SSBP1 (Single stranded DNA binding protein 1) in Macaca fascicularis

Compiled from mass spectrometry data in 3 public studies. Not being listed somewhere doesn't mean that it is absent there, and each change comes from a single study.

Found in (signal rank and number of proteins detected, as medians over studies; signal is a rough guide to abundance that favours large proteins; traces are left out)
• cerebral cortex  rank 800 of 5300 (1 study)
• sperm  rank 510 of 1500 (1 study)
• spinal cord  rank 1100 of 5200 (1 study)

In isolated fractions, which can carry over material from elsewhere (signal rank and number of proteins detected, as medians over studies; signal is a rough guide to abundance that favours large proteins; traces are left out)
• cerebral cortex, synaptosomes  rank 220 of 7900 (1 study)

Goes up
• cryopreservation without AFP III vs fresh [sperm of adult cynomolgus macaques]: 2.5x (n=3)